== Caenorhabditis elegans CELE_K01D12.15, DNA-binding protein ==

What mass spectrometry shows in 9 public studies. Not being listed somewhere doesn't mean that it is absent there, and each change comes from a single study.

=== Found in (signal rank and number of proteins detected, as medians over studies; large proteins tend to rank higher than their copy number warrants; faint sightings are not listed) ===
* whole body [no. 1400 of 4900 (4 studies, 880 to 2700)]
* whole organism [no. 1900 of 4100 (2 studies, 1400 to 2500)]
* whole animal [no. 2600 of 4300 (3 studies, 1400 to 3600)]

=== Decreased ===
* whole adult Caenorhabditis elegans worms fed E. coli HT115; tif-1A RNAi vs control RNAi at adult day 12: 3.2-fold (n=5)